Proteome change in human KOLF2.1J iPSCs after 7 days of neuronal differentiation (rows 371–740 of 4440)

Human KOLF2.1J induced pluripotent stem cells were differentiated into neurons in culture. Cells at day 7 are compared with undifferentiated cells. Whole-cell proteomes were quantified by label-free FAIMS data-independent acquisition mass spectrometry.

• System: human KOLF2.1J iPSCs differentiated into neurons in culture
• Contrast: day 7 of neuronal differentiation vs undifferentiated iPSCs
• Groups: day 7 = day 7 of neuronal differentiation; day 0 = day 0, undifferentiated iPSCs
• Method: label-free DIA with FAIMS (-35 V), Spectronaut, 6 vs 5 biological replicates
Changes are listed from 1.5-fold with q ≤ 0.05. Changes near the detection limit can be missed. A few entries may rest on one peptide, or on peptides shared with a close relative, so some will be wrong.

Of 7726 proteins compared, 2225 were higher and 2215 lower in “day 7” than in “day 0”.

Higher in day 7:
gene_name	name	factor	same_direction_in	q
CBARP	Voltage-dependent calcium channel beta subunit-associated regulatory protein	30-fold	6/6	1e-08
PLCL1	Inactive phospholipase C-like protein 1	30-fold	6/6	1e-08
SYT7	Synaptotagmin-7	30-fold	6/6	0.007
NRCAM	Neuronal cell adhesion molecule	30-fold	6/6	2e-05
GDAP1L1	Ganglioside-induced differentiation-associated protein 1-like 1	29-fold	6/6	8e-13
HOMER3	Homer protein homolog 3	29-fold	6/6	5e-10
ATP8A1	Phospholipid-transporting ATPase IA	29-fold	6/6	4e-09
TMEFF1	Tomoregulin-1	29-fold	6/6	4e-11
TANC2	Protein TANC2	28-fold	6/6	0.003
DPYS	Dihydropyrimidinase	28-fold	6/6	1e-07
ANK2	Ankyrin 2	27-fold	6/6	1e-11
SYP	Synaptophysin	27-fold	6/6	4e-09
PCDHGB6	Protocadherin gamma-B6	26-fold	6/6	1e-10
KCNB2	Potassium voltage-gated channel subfamily B member 2	26-fold	6/6	3e-07
PRPH	Peripherin	26-fold	6/6	1e-09
KDM6B	Lysine-specific demethylase 6B	26-fold	6/6	0.03
CADM1	Cell adhesion molecule 1	26-fold	6/6	7e-11
RIPOR1	Rho family-interacting cell polarization regulator 1	25-fold	6/6	5e-09
STX1B	Syntaxin-1B	25-fold	6/6	2e-11
EPB41L3	Band 4.1-like protein 3	25-fold	6/6	3e-13
CD99L2	CD99 antigen-like protein 2	24-fold	6/6	3e-07
RTN1	Reticulon-1	24-fold	6/6	2e-10
ELAVL2	ELAV-like protein 2	24-fold	6/6	5e-13
KIRREL2	Kin of IRRE-like protein 2	24-fold	6/6	2e-05
PCDH9	Protocadherin-9	24-fold	6/6	3e-08
SARM1	NAD(+) hydrolase SARM1	23-fold	6/6	8e-13
MDGA1	MAM domain-containing glycosylphosphatidylinositol anchor protein 1	23-fold	6/6	1e-08
INTU	Protein inturned	23-fold	6/6	1e-08
NDRG4	NDRG family member 4	23-fold	6/6	3e-09
HRC	Sarcoplasmic reticulum histidine-rich calcium-binding protein	23-fold	6/6	1e-07
CDH13	Cadherin-13	23-fold	6/6	2e-06
HIPK2	Homeodomain-interacting protein kinase 2	22-fold	6/6	7e-07
SCAMP5	Secretory carrier-associated membrane protein 5	22-fold	6/6	3e-06
L1CAM	Neural cell adhesion molecule L1	22-fold	6/6	8e-13
H2BC1	Histone H2B type 1-A	22-fold	6/6	4e-05
PKM		22-fold	6/6	0.01
AFAP1	Actin filament-associated protein 1	22-fold	6/6	2e-10
WDR47	WD repeat-containing protein 47	22-fold	6/6	1e-06
BTBD17	BTB/POZ domain-containing protein 17	21-fold	6/6	2e-06
MAP1A	Microtubule-associated protein 1A	21-fold	6/6	2e-11
NRXN2	Neurexin-2	21-fold	6/6	2e-07
TMEM163	Transmembrane protein 163	21-fold	6/6	7e-08
PLXNA2	Plexin-A2	21-fold	6/6	6e-07
MAP2	Microtubule-associated protein 2	21-fold	6/6	1e-11
SERPINI1	Neuroserpin	21-fold	6/6	6e-09
LSAMP	Limbic system-associated membrane protein	21-fold	6/6	9e-08
ATAT1	Alpha-tubulin N-acetyltransferase 1	21-fold	6/6	8e-13
CCDC167	Coiled-coil domain-containing protein 167	21-fold	6/6	7e-07
EPHB2	Ephrin type-B receptor 2	21-fold	6/6	5e-12
ATL1	Atlastin-1	20-fold	6/6	2e-11
SYNJ1	Synaptojanin-1	20-fold	6/6	1e-08
PPP2R5B	Serine/threonine-protein phosphatase 2A 56 kDa regulatory subunit beta isoform	20-fold	6/6	9e-12
GRM7	Metabotropic glutamate receptor 7	20-fold	4/4	0.0001
SPTBN2	Spectrin beta chain, non-erythrocytic 2	20-fold	6/6	2e-12
FBLL1	RNA 2'-O-methyltransferase FBLL1	20-fold	6/6	1e-07
ZEB2	Zinc finger E-box-binding homeobox 2	19-fold	6/6	4e-08
MAP1B	Microtubule-associated protein 1B	19-fold	6/6	3e-13
STEAP3	Metalloreductase STEAP3	19-fold	6/6	2e-06
ANO8	Anoctamin-8	19-fold	6/6	2e-06
CNTFR	Ciliary neurotrophic factor receptor subunit alpha	19-fold	6/6	2e-05
CLEC2A	C-type lectin domain family 2 member A	19-fold	6/6	3e-05
CTNNA2	Catenin alpha-2	18-fold	6/6	0.009
PITPNM2	Membrane-associated phosphatidylinositol transfer protein 2	18-fold	6/6	3e-08
TTLL7	Tubulin polyglutamylase TTLL7	18-fold	6/6	0.006
NACAD	NAC-alpha domain-containing protein 1	18-fold	6/6	2e-09
EPHB1	Ephrin type-B receptor 1	18-fold	6/6	3e-12
MRAS	Ras-related protein M-Ras	18-fold	6/6	9e-06
CELSR3	Cadherin EGF LAG seven-pass G-type receptor 3	17-fold	6/6	8e-09
MAP6	Microtubule-associated protein 6	17-fold	6/6	1e-06
GLIPR2	Golgi-associated plant pathogenesis-related protein 1	17-fold	6/6	1e-12
ACAP3	Arf-GAP with coiled-coil, ANK repeat and PH domain-containing protein 3	17-fold	6/6	0.008
NPTX1	Neuronal pentraxin-1	17-fold	6/6	6e-05
CNTN1	Contactin-1	17-fold	6/6	2e-12
CLCN4	H(+)/Cl(-) exchange transporter 4	16-fold	6/6	0.009
NPR2	Atrial natriuretic peptide receptor 2	16-fold	6/6	4e-09
FAM210B	Protein FAM210B, mitochondrial	16-fold	4/4	0.0002
CEND1	Cell cycle exit and neuronal differentiation protein 1	16-fold	6/6	3e-05
ADGRL3	Adhesion G protein-coupled receptor L3	16-fold	6/6	9e-08
PRR3	Proline-rich protein 3	16-fold	6/6	0.0001
CPEB3	Cytoplasmic polyadenylation element-binding protein 3	16-fold	6/6	2e-06
ALCAM	CD166 antigen	16-fold	6/6	1e-11
GNG8	Guanine nucleotide-binding protein G(I)/G(S)/G(O) subunit gamma-8	16-fold	6/6	0.03
KALRN	Kalirin	15-fold	6/6	0.009
MVP	Major vault protein	15-fold	6/6	7e-09
SLC8A2	Sodium/calcium exchanger 2	15-fold	6/6	2e-08
RAI1	Retinoic acid-induced protein 1	15-fold	6/6	1e-08
MAST1	Microtubule-associated serine/threonine-protein kinase 1	15-fold	6/6	1e-08
NDRG1	Protein NDRG1	15-fold	6/6	5e-07
EPHA5	Ephrin type-A receptor 5	15-fold	6/6	2e-05
ITGA7	Integrin alpha-7	14-fold	6/6	7e-12
ITGB4	Integrin beta-4	14-fold	3/3	3e-07
ROBO2	Roundabout homolog 2	14-fold	6/6	2e-06
TMEM35A	Novel acetylcholine receptor chaperone	14-fold	6/6	1e-09
TSPAN18	Tetraspanin-18	14-fold	6/6	1e-08
HPCA	Neuron-specific calcium-binding protein hippocalcin	14-fold	6/6	6e-05
THUMPD2	U6 snRNA (guanine-N(2))-methyltransferase THUMPD2	14-fold	5/5	0.0002
PPP1R14A	Protein phosphatase 1 regulatory subunit 14A	14-fold	6/6	1e-06
CLSTN1	Calsyntenin-1	14-fold	5/5	3e-08
SPOCK3	Testican-3	14-fold	6/6	2e-08
NRG1	Pro-neuregulin-1, membrane-bound isoform	14-fold	6/6	1e-08
PEX5L	PEX5-related protein	14-fold	6/6	2e-05
CBFA2T3	Protein CBFA2T3	14-fold	5/5	0.0007
LRFN3	Leucine-rich repeat and fibronectin type-III domain-containing protein 3	13-fold	6/6	1e-05
GDI1	Rab GDP dissociation inhibitor alpha	13-fold	6/6	3e-12
IGFBPL1	Insulin-like growth factor-binding protein-like 1	13-fold	6/6	3e-08
MVB12B	Multivesicular body subunit 12B	13-fold	5/5	0.003
IGSF3	Immunoglobulin superfamily member 3	13-fold	6/6	2e-11
PPFIA4	Liprin-alpha-4	13-fold	5/5	0.01
HECW2	E3 ubiquitin-protein ligase HECW2	13-fold	6/6	3e-07
DNM1	Dynamin-1	13-fold	6/6	1e-10
CRACD	Capping protein-inhibiting regulator of actin dynamics	13-fold	6/6	8e-10
FLNC	Filamin-C	13-fold	6/6	1e-11
TECPR1	Tectonin beta-propeller repeat-containing protein 1	13-fold	6/6	8e-11
TJAP1	Tight junction-associated protein 1	12-fold	6/6	2e-07
FITM2	Acyl-coenzyme A diphosphatase FITM2	12-fold	6/6	1e-07
SUSD2	Sushi domain-containing protein 2	12-fold	6/6	4e-06
MAPK8IP2	C-Jun-amino-terminal kinase-interacting protein 2	12-fold	6/6	0.0006
HP1BP3	Heterochromatin protein 1-binding protein 3	12-fold	6/6	8e-13
CACNA2D1	Voltage-dependent calcium channel subunit alpha-2/delta-1	12-fold	6/6	3e-13
ABHD6	Monoacylglycerol lipase ABHD6	12-fold	6/6	2e-06
HECTD4	HECT domain E3 ubiquitin protein ligase 4	12-fold	6/6	1e-10
CTNND2	Catenin delta-2	12-fold	6/6	2e-08
RGS10	Regulator of G-protein signaling 10	12-fold	6/6	2e-10
NOVA1	RNA-binding protein Nova-1	12-fold	6/6	3e-12
CADM3	Cell adhesion molecule 3	12-fold	6/6	1e-08
TP53I11	Tumor protein p53-inducible protein 11	12-fold	6/6	2e-07
SERAC1	Protein SERAC1	12-fold	6/6	2e-07
MAP1LC3B2/MAP1LC3B	Microtubule-associated protein 1 light chain 3 beta 2	12-fold	6/6	9e-08
ARHGAP27	Rho GTPase-activating protein 27	12-fold	5/5	6e-06
TTYH2	Protein tweety homolog 2	12-fold	6/6	3e-10
EPB41L4A	Band 4.1-like protein 4A	11-fold	6/6	4e-08
SEPTIN5	Septin-5	11-fold	6/6	3e-11
ZKSCAN1	Zinc finger protein with KRAB and SCAN domains 1	11-fold	6/6	4e-07
CKB	Creatine kinase B-type	11-fold	6/6	5e-12
STXBP1	Syntaxin-binding protein 1	11-fold	6/6	2e-09
LRIF1	Ligand-dependent nuclear receptor-interacting factor 1	11-fold	6/6	3e-08
CAMKV	CaM kinase-like vesicle-associated protein	11-fold	6/6	2e-09
SPOCK1	Testican-1	11-fold	6/6	3e-06
CCDC14	Coiled-coil domain-containing protein 14	11-fold	6/6	9e-07
SNX30	Sorting nexin-30	11-fold	6/6	2e-09
PGAP1	GPI inositol-deacylase	11-fold	6/6	2e-07
CLIP3	CAP-Gly domain-containing linker protein 3	11-fold	6/6	3e-06
SULF2	Extracellular sulfatase Sulf-2	11-fold	6/6	3e-10
CLCN6	H(+)/Cl(-) exchange transporter 6	11-fold	6/6	2e-09
MSANTD4	Myb/SANT-like DNA-binding domain-containing protein 4	11-fold	6/6	0.009
MYO5A	Unconventional myosin-Va	11-fold	6/6	1e-11
GMIP	GEM-interacting protein	11-fold	6/6	1e-10
AGPAT4	1-acyl-sn-glycerol-3-phosphate acyltransferase delta	10-fold	6/6	9e-11

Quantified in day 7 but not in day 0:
gene_name	protein	replicates_detected
KLHDC8A	Kelch domain-containing protein 8A	5/6
INAFM1	Putative transmembrane protein INAFM1	5/6
MYT1	Myelin transcription factor 1	6/6
CNTN6	Contactin-6	5/6
CHGB	Secretogranin-1	5/6
SLC22A23	Solute carrier family 22 member 23	6/6
ADAP1	Arf-GAP with dual PH domain-containing protein 1	6/6
PIK3R3	Phosphatidylinositol 3-kinase regulatory subunit gamma	5/6
STUM	Protein stum homolog	6/6
MEGF9	Multiple epidermal growth factor-like domains protein 9	5/6
ADCY1	Adenylate cyclase type 1	5/6
MYO16	Unconventional myosin-XVI	6/6
TMCC2	Transmembrane and coiled-coil domains protein 2	6/6
SLC35E2B	Solute carrier family 35 member E2B	5/6
VPS9D1	VPS9 domain-containing protein 1	6/6
FAM200B	Protein FAM200B	6/6
DACT3	Dapper homolog 3	6/6
FANCM	Fanconi anemia group M protein	6/6
S100A1	Protein S100-A1	5/6
NTNG2	Netrin-G2	5/6
AKAP6	A-kinase anchor protein 6	5/6
SYNE3	Nesprin-3	6/6

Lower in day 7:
symbol	protein	factor	same_direction_in	q
HDAC7	Histone deacetylase 7	12-fold	3/3	0.0001
HELLS	Lymphoid-specific helicase	12-fold	6/6	9e-10
YAP1	Transcriptional coactivator YAP1	12-fold	2/2	4e-05
HSPG2	Basement membrane-specific heparan sulfate proteoglycan core protein	12-fold	6/6	1e-09
TPX2	Targeting protein for Xklp2	12-fold	4/4	6e-05
NID2	Nidogen-2	12-fold	6/6	4e-08
HMMR	Hyaluronan mediated motility receptor	12-fold	2/2	2e-06
NOS1AP	Carboxyl-terminal PDZ ligand of neuronal nitric oxide synthase protein	12-fold	2/2	9e-06
ZC3HAV1	Zinc finger CCCH-type antiviral protein 1	12-fold	6/6	3e-10
CHAF1A	Chromatin assembly factor 1 subunit A	12-fold	6/6	3e-10
STXBP2	Syntaxin-binding protein 2	12-fold	6/6	3e-09
MAP7	Ensconsin	12-fold	5/5	1e-07
RAD51	DNA repair protein RAD51 homolog 1	11-fold	2/2	0.0002
NT5DC1	5'-nucleotidase domain-containing protein 1	11-fold	6/6	2e-11
ZNF217	Zinc finger protein 217	11-fold	6/6	2e-09
FHOD1	FH1/FH2 domain-containing protein 1	11-fold	3/3	8e-05
TTC19	Tetratricopeptide repeat protein 19, mitochondrial	11-fold	4/4	0.02
QKI	KH domain-containing RNA-binding protein QKI	11-fold	5/5	1e-06
DSG2	Desmoglein-2	11-fold	3/3	0.0001
PLS3	Plastin-3	11-fold	6/6	9e-12
AURKB	Aurora kinase B	11-fold	5/5	3e-07
FERMT1	Fermitin family homolog 1	11-fold	2/2	7e-07
AP1G2	AP-1 complex subunit gamma-like 2	11-fold	2/2	1e-06
PSME3IP1	PSME3-interacting protein	11-fold	3/3	0.0006
L1RE1	LINE-1 retrotransposable element ORF1 protein	11-fold	2/2	1e-06
BBS4	BBSome complex member BBS4	11-fold	2/2	5e-06
DNMT3A	DNA (cytosine-5)-methyltransferase 3A	11-fold	6/6	4e-06
AEBP2	Zinc finger protein AEBP2	10-fold	3/3	1e-05
NFYC	Nuclear transcription factor Y subunit gamma	10-fold	2/2	0.004
CA2	Carbonic anhydrase 2	10-fold	5/5	2e-07
CEP131	Centrosomal protein of 131 kDa	10-fold	6/6	6e-08
PDLIM1	PDZ and LIM domain protein 1	10-fold	6/6	1e-08
ALAS1	5-aminolevulinate synthase, non-specific, mitochondrial	9.9-fold	3/3	4e-06
NBEAL2	Neurobeachin-like protein 2	9.9-fold	3/3	1e-05
ISG15	Ubiquitin-like protein ISG15	9.8-fold	5/5	4e-05
ZNF106	Zinc finger protein 106	9.8-fold	4/4	4e-05
FREM2	FRAS1-related extracellular matrix protein 2	9.8-fold	3/3	0.0002
TGFBI	Transforming growth factor-beta-induced protein ig-h3	9.7-fold	2/2	4e-05
EHD4	EH domain-containing protein 4	9.7-fold	6/6	9e-12
TATDN1	Deoxyribonuclease TATDN1	9.7-fold	6/6	3e-06
BUB1	Mitotic checkpoint serine/threonine-protein kinase BUB1	9.6-fold	5/5	0.02
ELL	RNA polymerase II elongation factor ELL	9.5-fold	2/2	2e-05
PASK	PAS domain-containing serine/threonine-protein kinase	9.4-fold	5/5	4e-08
PTPN6	Tyrosine-protein phosphatase non-receptor type 6	9.4-fold	6/6	2e-07
LAMA1	Laminin subunit alpha-1	9.4-fold	5/5	7e-05
YBX3	Y-box-binding protein 3	9.4-fold	6/6	6e-10
P3H3	Prolyl 3-hydroxylase 3	9.3-fold	6/6	8e-08
MCMBP	Mini-chromosome maintenance complex-binding protein	9.3-fold	6/6	1e-08
EIF2D	Eukaryotic translation initiation factor 2D	9.3-fold	5/5	8e-08
RTEL1	Regulator of telomere elongation helicase 1	9.3-fold	4/4	0.03
NUFIP1	FMR1-interacting protein NUFIP1	9.2-fold	2/2	0.0006
ANOS1	Anosmin-1	9.2-fold	5/5	2e-09
PCDH1	Protocadherin-1	9.2-fold	6/6	3e-08
WRN	Bifunctional 3'-5' exonuclease/ATP-dependent helicase WRN	9.1-fold	5/5	3e-05
POP5	Ribonuclease P/MRP protein subunit POP5	9.1-fold	3/3	2e-06
POLD3	DNA polymerase delta subunit 3	9-fold	2/2	2e-07
CGN	Cingulin	9-fold	6/6	3e-08
NSRP1	Nuclear speckle splicing regulatory protein 1	9-fold	2/2	4e-05
PCNA	Proliferating cell nuclear antigen	9-fold	6/6	1e-10
PLCXD1	PI-PLC X domain-containing protein 1	8.9-fold	2/2	0.0005
TYMS	Thymidylate synthase	8.9-fold	6/6	7e-10
MCM4	DNA replication licensing factor MCM4	8.9-fold	6/6	8e-13
STAT3	Signal transducer and activator of transcription 3	8.8-fold	6/6	1e-07
ZNF483	Zinc finger protein 483	8.8-fold	5/5	7e-09
TOP2A	DNA topoisomerase 2-alpha	8.8-fold	6/6	2e-11
NOPCHAP1	NOP protein chaperone 1	8.7-fold	6/6	3e-08
KIAA1143	Uncharacterized protein KIAA1143	8.7-fold	3/3	4e-07
INCENP	Inner centromere protein	8.7-fold	6/6	3e-07
CALD1	Caldesmon 1	8.6-fold	6/6	4e-08
ARHGEF10	Rho guanine nucleotide exchange factor 10	8.6-fold	6/6	2e-06
MCM5	DNA replication licensing factor MCM5	8.6-fold	6/6	2e-12
RIF1	Telomere-associated protein RIF1	8.6-fold	6/6	7e-11
MCM3	DNA replication licensing factor MCM3	8.6-fold	6/6	9e-11
MCM6	DNA replication licensing factor MCM6	8.4-fold	6/6	6e-12
DUSP16	Dual specificity protein phosphatase 16	8.4-fold	2/2	3e-06
FGFR2	Fibroblast growth factor receptor 2	8.4-fold	6/6	6e-10
HJURP	Holliday junction recognition protein	8.4-fold	2/2	2e-05
CHRAC1	Chromatin accessibility complex protein 1	8.3-fold	3/3	7e-06
ZNF589	Zinc finger protein 589	8.3-fold	3/3	0.0002
COL4A2	Collagen alpha-2(IV) chain	8.3-fold	6/6	5e-08
GPATCH4	G patch domain-containing protein 4	8.2-fold	6/6	3e-10
LMCD1	LIM and cysteine-rich domains protein 1	8.2-fold	5/5	1e-08
NCAPH	Condensin complex subunit 2	8.2-fold	6/6	2e-09
MCM2	DNA replication licensing factor MCM2	8.2-fold	6/6	5e-12
TRIP10	Thyroid hormone receptor interactor 10	8.2-fold	6/6	2e-08
SH3BP1	SH3 domain-binding protein 1	8.1-fold	6/6	2e-05
HSD11B2	11-beta-hydroxysteroid dehydrogenase type 2	8.1-fold	4/4	2e-07
CASP2	Caspase-2	8.1-fold	2/2	4e-05
EIF2AK4	eIF-2-alpha kinase GCN2	8.1-fold	6/6	5e-07
POLR1D	DNA-directed RNA polymerases I and III subunit RPAC2	8.1-fold	3/3	0.0009
SUV39H1	Histone-lysine N-methyltransferase SUV39H1	8-fold	4/4	4e-06
AK6	Adenylate kinase isoenzyme 6	8-fold	5/5	6e-08
KNL1	Outer kinetochore KNL1 complex subunit KNL1	8-fold	3/3	0.0001
CDK1	Cyclin-dependent kinase 1	7.9-fold	6/6	3e-10
EPPK1	Epiplakin	7.9-fold	6/6	1e-09
SALL4	Sal-like protein 4	7.9-fold	6/6	2e-12
ALPL	Alkaline phosphatase, tissue-nonspecific isozyme	7.9-fold	6/6	1e-06
DSCC1	Sister chromatid cohesion protein DCC1	7.8-fold	5/5	4e-08
LRR1	Leucine-rich repeat protein 1	7.8-fold	2/2	2e-06
SCMH1	Polycomb protein SCMH1	7.7-fold	5/5	0.02
KBTBD8	Kelch repeat and BTB domain-containing protein 8	7.7-fold	2/2	0.0002
IRF2BPL	Probable E3 ubiquitin-protein ligase IRF2BPL	7.7-fold	6/6	9e-09
NECAP2	Adaptin ear-binding coat-associated protein 2	7.7-fold	6/6	1e-07
POLA2	DNA polymerase alpha subunit B	7.7-fold	3/3	0.005
GULP1	PTB domain-containing engulfment adapter protein 1	7.7-fold	6/6	9e-08
KRT19	Keratin, type I cytoskeletal 19	7.6-fold	6/6	4e-08
KPNA2	Importin subunit alpha-1	7.6-fold	6/6	2e-11
INF2	Inverted formin-2	7.6-fold	6/6	9e-10
UBXN8	UBX domain-containing protein 8	7.6-fold	4/4	0.04
MBD4	Methyl-CpG-binding domain protein 4	7.5-fold	2/2	0.0007
GSDMD	Gasdermin-D	7.5-fold	4/4	0.005
USP36	Ubiquitin carboxyl-terminal hydrolase 36	7.5-fold	2/2	9e-05
HLA-C	HLA class I histocompatibility antigen, C alpha chain	7.5-fold	5/5	1e-07
FANCD2	Fanconi anemia group D2 protein	7.4-fold	6/6	8e-09
H1-1	Histone H1.1	7.4-fold	3/3	1e-05
IQGAP2	Ras GTPase-activating-like protein IQGAP2	7.4-fold	6/6	9e-12
HK2	Hexokinase-2	7.3-fold	6/6	2e-10
KIF22	Kinesin-like protein KIF22	7.3-fold	6/6	3e-09
AHNAK	Neuroblast differentiation-associated protein AHNAK	7.2-fold	6/6	6e-07
STON1	Stonin-1	7.2-fold	2/2	2e-05
JMJD1C	Probable JmjC domain-containing histone demethylation protein 2C	7.2-fold	3/3	2e-06
VWA1	von Willebrand factor A domain-containing protein 1	7.1-fold	6/6	8e-06
SPC25	Kinetochore protein Spc25	7.1-fold	3/3	0.0006
SLC39A14	Metal cation symporter ZIP14	7-fold	2/2	5e-06
PUS7L	Pseudouridylate synthase PUS7L	7-fold	6/6	4e-09
DUT	Deoxyuridine 5'-triphosphate nucleotidohydrolase, mitochondrial	7-fold	6/6	2e-11
SYPL1	Synaptophysin-like protein 1	7-fold	6/6	2e-05
JARID2	Protein Jumonji	7-fold	3/3	1e-05
ANLN	Anillin	6.9-fold	4/4	5e-05
CENPH	Centromere protein H	6.9-fold	6/6	7e-05
MCM7	DNA replication licensing factor MCM7	6.8-fold	6/6	1e-10
CDCA8	Borealin	6.8-fold	5/5	3e-07
PNMA3	Paraneoplastic antigen Ma3	6.8-fold	5/5	1e-06
PRIM2	DNA primase large subunit	6.8-fold	6/6	2e-05
SYNE1	Nesprin-1	6.7-fold	6/6	0.0004
RRP36	Ribosomal RNA processing protein 36 homolog	6.6-fold	2/2	0.004
KRT18	Keratin, type I cytoskeletal 18	6.6-fold	6/6	1e-11
TM7SF3	Transmembrane 7 superfamily member 3	6.6-fold	3/3	1e-05
GINS1	DNA replication complex GINS protein PSF1	6.5-fold	6/6	8e-07
HSPB1	Heat shock protein beta-1	6.5-fold	6/6	1e-07
GOLPH3L	Golgi phosphoprotein 3-like	6.5-fold	4/4	0.0002
LAMB2	Laminin subunit beta-2	6.5-fold	6/6	2e-05
THAP4	Peroxynitrite isomerase THAP4	6.4-fold	4/4	0.0001
ZNHIT3	Zinc finger HIT domain-containing protein 3	6.4-fold	6/6	7e-08
LRIG1	Leucine-rich repeats and immunoglobulin-like domains protein 1	6.3-fold	6/6	5e-07
MARCHF7	E3 ubiquitin-protein ligase MARCHF7	6.3-fold	3/3	4e-06
SOX13	Transcription factor SOX-13	6.3-fold	5/5	3e-05

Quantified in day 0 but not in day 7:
symbol	name	replicates_detected
RIMKLB	Beta-citrylglutamate synthase B	5/5
CARNMT1	Carnosine N-methyltransferase	5/5
ATF7-NPFF	ATF7-NPFF readthrough	5/5
SLC7A2	Cationic amino acid transporter 2	5/5
RIPK2	Receptor-interacting serine/threonine-protein kinase 2	5/5
PLCG2	1-phosphatidylinositol 4,5-bisphosphate phosphodiesterase gamma-2	5/5
LEFTY2/LEFTY1	Left-right determination factor 2	5/5
PLCH1	1-phosphatidylinositol 4,5-bisphosphate phosphodiesterase eta-1	5/5
IRF6	Interferon regulatory factor 6	5/5
ZFP36L2	mRNA decay activator protein ZFP36L2	5/5
CDK18	Cyclin-dependent kinase 18	5/5
SNAP23	Synaptosomal-associated protein 23	5/5
CENPK	Centromere protein K	5/5
NTM	Neurotrimin	4/5
GPR143	G-protein coupled receptor 143	5/5
ARHGEF19	Rho guanine nucleotide exchange factor 19	5/5
CPNE8	Copine-8	5/5
STAP2	Signal-transducing adaptor protein 2	5/5
TRIM5	Tripartite motif-containing protein 5	5/5
AKR1C3	Aldo-keto reductase family 1 member C3	5/5
LRP4	Low-density lipoprotein receptor-related protein 4	5/5
NHERF2	Na(+)/H(+) exchange regulatory cofactor NHE-RF2	5/5
B3GNT2	N-acetyllactosaminide beta-1,3-N-acetylglucosaminyltransferase 2	5/5
TRIML2	Probable E3 ubiquitin-protein ligase TRIML2	5/5
NLGN3	Neuroligin-3	5/5
ESCO2	N-acetyltransferase ESCO2	5/5
PKNOX1	Homeobox protein PKNOX1	5/5
PDLIM2	PDZ and LIM domain protein 2	5/5
ADPRH	ADP-ribosylhydrolase ARH1	5/5
DSC2	Desmocollin-2	5/5
RAB3D	Ras-related protein Rab-3D	5/5
PRSS8	Prostasin	5/5
RHBDF2	Rhomboid 5 homolog 2	5/5
CPXM2	Inactive carboxypeptidase-like protein X2	5/5
CHST7	Carbohydrate sulfotransferase 7	5/5
ZNF625	Zinc finger protein 625	5/5
TMEM51	Transmembrane protein 51	5/5
DAB1	Disabled homolog 1	5/5
PODXL	Podocalyxin	5/5
UBE2C	Ubiquitin-conjugating enzyme E2 C	5/5
SLC1A1	Excitatory amino acid transporter 3	5/5
ELP4	Elongator complex protein 4	5/5
CARD10	Caspase recruitment domain-containing protein 10	5/5
ETV4	ETS translocation variant 4	5/5
SGO1	Shugoshin 1	5/5
CDT1	DNA replication factor Cdt1	5/5
RBPMS2	RNA-binding protein with multiple splicing 2	5/5
LPIN2	Phosphatidate phosphatase LPIN2	5/5
LSM8	U6 snRNA-associated Sm-like protein LSm8	5/5
CRIPTO/CRIPTO3	Protein Cripto	5/5
PLEKHA7	Pleckstrin homology domain-containing family A member 7	5/5
COL5A2	Collagen alpha-2(V) chain	5/5
GFER	FAD-linked sulfhydryl oxidase ALR	5/5